## Proteome of Escherichia coli BW25113 lacking tmRNA (ssrA) compared with wild type

E. coli BW25113 lacking ssrA was compared with wild type, both grown in LB to mid-log phase. ssrA encodes tmRNA, the main trans-translation system that rescues ribosomes stalled on mRNAs without a stop codon. The CP4-57 prophage is integrated at ssrA, and the study links ssrA loss to excision of this prophage.

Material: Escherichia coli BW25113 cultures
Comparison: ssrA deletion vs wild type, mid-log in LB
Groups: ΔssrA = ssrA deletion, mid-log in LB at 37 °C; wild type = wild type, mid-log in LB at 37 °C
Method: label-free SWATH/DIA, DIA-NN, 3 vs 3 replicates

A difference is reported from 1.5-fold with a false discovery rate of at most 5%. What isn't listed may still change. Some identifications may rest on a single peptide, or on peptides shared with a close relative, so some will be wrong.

Of 1930 proteins compared, 55 were higher and 41 lower in “ΔssrA” than in “wild type”.

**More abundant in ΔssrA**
nmpC, Putative outer membrane porin protein NmpC [7.9-fold, q=3e-07]
zntR, HTH-type transcriptional regulator ZntR [6.8-fold, q=1e-06]
gatD, Galactitol 1-phosphate 5-dehydrogenase [3.4-fold, q=4e-08]
yddE, Uncharacterized isomerase YddE [2.6-fold, q=0.009]
lgoR, Probable HTH-type transcriptional regulator LgoR [2.5-fold, q=0.0008]
yfdH, Prophage bactoprenol glucosyl transferase homolog [2.5-fold, q=2e-07]
mcrB, Type IV methyl-directed restriction enzyme EcoKMcrB subunit [2.5-fold, q=8e-05]
intF, Prophage integrase IntF [2.4-fold, q=0.0002]
tnaB, Low affinity tryptophan permease [2.3-fold, q=0.006]
fadB, Fatty acid oxidation complex subunit alpha [2.2-fold, q=0.02]
ydbK, Probable pyruvate-flavodoxin oxidoreductase [2.1-fold, q=3e-07]
acs, Acetyl-coenzyme A synthetase [2.1-fold, q=4e-05]
fumC, Fumarate hydratase class II [2-fold, q=1e-05]
astC, Succinylornithine transaminase [2-fold, q=0.02]
ycjF, UPF0283 membrane protein YcjF [2-fold, q=0.002]
yiiS, UPF0381 protein YiiS [2-fold, q=0.02]
lldP, L-lactate permease [2-fold, q=9e-05]
mhpR, DNA-binding transcriptional activator MhpR [2-fold, q=0.002]
evgA, DNA-binding transcriptional activator EvgA [1.9-fold, q=2e-06]
rpoS, RNA polymerase sigma factor RpoS [1.9-fold, q=8e-05]
fpr, Flavodoxin/ferredoxin--NADP reductase [1.9-fold, q=0.0002]
yafN, Antitoxin YafN [1.9-fold, q=0.04]
dnaJ, Chaperone protein DnaJ [1.8-fold, q=1e-06]
ppsA, Phosphoenolpyruvate synthase [1.8-fold, q=1e-06]
tcyP, L-cystine transporter TcyP [1.8-fold, q=2e-06]
tsuB, Putative sulfur carrier protein TsuB [1.8-fold, q=0.004]
hspQ, Heat shock protein HspQ [1.8-fold, q=0.002]
ghrA, Glyoxylate/hydroxypyruvate reductase A [1.8-fold, q=2e-06]
malI, Maltose regulon regulatory protein MalI [1.7-fold, q=0.02]
dnaK, Chaperone protein DnaK [1.7-fold, q=2e-06]
pspB, Phage shock protein B [1.7-fold, q=0.001]
lsrF, 3-hydroxy-5-phosphonooxypentane-2,4-dione thiolase [1.7-fold, q=0.01]
maa, Maltose O-acetyltransferase [1.7-fold, q=0.0007]
fadI, 3-ketoacyl-CoA thiolase FadI [1.6-fold, q=0.03]
ydjL, Uncharacterized zinc-type alcohol dehydrogenase-like protein YdjL [1.6-fold, q=0.05]
fxsA, UPF0716 protein FxsA [1.6-fold, q=0.001]
putA, Bifunctional protein PutA [1.6-fold, q=4e-06]
folM, Dihydromonapterin reductase [1.6-fold, q=0.01]
pstS, Phosphate-binding protein PstS [1.6-fold, q=0.0002]
torR, TorCAD operon transcriptional regulatory protein TorR [1.6-fold, q=0.04]
tnaA, Tryptophanase [1.6-fold, q=5e-06]
hslO, 33 kDa chaperonin [1.6-fold, q=5e-06]
ygiM, Uncharacterized protein YgiM [1.6-fold, q=5e-06]
yigI, Medium/long-chain acyl-CoA thioesterase YigI [1.6-fold, q=0.0009]
mraZ, Transcriptional regulator MraZ [1.6-fold, q=0.03]
htpG, Chaperone protein HtpG [1.6-fold, q=5e-06]
ydcI, Uncharacterized HTH-type transcriptional regulator YdcI [1.6-fold, q=0.01]
hemF, Oxygen-dependent coproporphyrinogen-III oxidase [1.6-fold, q=0.03]
ebgR, HTH-type transcriptional regulator EbgR [1.5-fold, q=0.03]
ybeZ, PhoH-like protein [1.5-fold, q=7e-06]
rfbA, Glucose-1-phosphate thymidylyltransferase 1 [1.5-fold, q=7e-06]
clpB, Chaperone protein ClpB [1.5-fold, q=7e-06]
yejG, Uncharacterized protein YejG [1.5-fold, q=0.04]

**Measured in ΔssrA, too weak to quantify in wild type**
rclB, Uncharacterized protein RclB [3/3 replicates]
ymdB, O-acetyl-ADP-ribose deacetylase [3/3 replicates]

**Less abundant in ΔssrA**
hcp, Hydroxylamine reductase [2.8-fold, q=6e-05]
ilvC, Ketol-acid reductoisomerase (NADP(+)) [2.7-fold, q=2e-06]
gadA/gadB, Glutamate decarboxylase alpha [2.6-fold, q=3e-07]
nirD, Nitrite reductase (NADH) small subunit [2.5-fold, q=7e-06]
nirB, Nitrite reductase (NADH) large subunit [2.3-fold, q=3e-07]
tdcD, Propionate kinase [2.3-fold, q=0.01]
ibpB, Small heat shock protein IbpB [2.2-fold, q=4e-07]
ompF, Outer membrane porin F [2.1-fold, q=3e-07]
hcr, NADH oxidoreductase HCR [2.1-fold, q=0.004]
ilvN, Acetolactate synthase isozyme 1 small subunit [2-fold, q=7e-06]
fecA, Fe(3+) dicitrate transport protein FecA [2-fold, q=2e-05]
fecB, Fe(3+) dicitrate-binding periplasmic protein FecB [2-fold, q=7e-05]
ilvE, Branched-chain-amino-acid aminotransferase [1.9-fold, q=2e-06]
ilvD, Dihydroxy-acid dehydratase [1.9-fold, q=5e-05]
tdcC, Threonine/serine transporter TdcC [1.9-fold, q=0.004]
fecE, Fe(3+) dicitrate transport ATP-binding protein FecE [1.8-fold, q=0.05]
yjbJ, UPF0337 protein YjbJ [1.8-fold, q=1e-05]
nikR, Nickel-responsive regulator [1.8-fold, q=0.04]
ilvB, Acetolactate synthase isozyme 1 large subunit [1.8-fold, q=1e-06]
ygdI, Uncharacterized lipoprotein YgdI [1.7-fold, q=0.0003]
yjjI, Uncharacterized protein YjjI [1.7-fold, q=0.0001]
gntT, High-affinity gluconate transporter [1.7-fold, q=0.05]
udp, Uridine phosphorylase [1.7-fold, q=2e-06]
fimA, Type-1 fimbrial protein, A chain [1.7-fold, q=0.005]
yccJ, Uncharacterized protein YccJ [1.7-fold, q=0.001]
ubiU, Ubiquinone biosynthesis protein UbiU [1.7-fold, q=0.02]
ubiT, Ubiquinone biosynthesis accessory factor UbiT [1.6-fold, q=0.002]
ykgE, Uncharacterized protein YkgE [1.6-fold, q=3e-06]
exbB, Biopolymer transport protein ExbB [1.6-fold, q=0.0004]
glpC, Anaerobic glycerol-3-phosphate dehydrogenase subunit C [1.6-fold, q=4e-06]
yghA, Uncharacterized oxidoreductase YghA [1.6-fold, q=0.01]
ykgG, Uncharacterized protein YkgG [1.6-fold, q=2e-05]
acpT, 4'-phosphopantetheinyl transferase AcpT [1.6-fold, q=0.05]
ykgF, Uncharacterized electron transport protein YkgF [1.6-fold, q=4e-05]
wrbA, NAD(P)H dehydrogenase (quinone) [1.5-fold, q=5e-06]
nupG, Nucleoside permease NupG [1.5-fold, q=0.002]
dsdA, D-serine dehydratase [1.5-fold, q=6e-06]
ansB, L-asparaginase 2 [1.5-fold, q=7e-06]
glpA, Anaerobic glycerol-3-phosphate dehydrogenase subunit A [1.5-fold, q=7e-06]
ilvA, L-threonine dehydratase biosynthetic IlvA [1.5-fold, q=0.004]
lamB, Maltoporin [1.5-fold, q=7e-06]

Much of this change is also seen in a strain lacking the CP4-57 prophage, so part of it probably reflects prophage loss rather than the absence of tmRNA itself. The stationary-phase sigma factor RpoS rises, along with acetyl-CoA synthetase, PEP synthase, FadB and tryptophanase, while branched-chain amino acid synthesis enzymes (IlvB, IlvN, IlvC, IlvD, IlvE), nitrite reductase and the ferric dicitrate uptake proteins fall.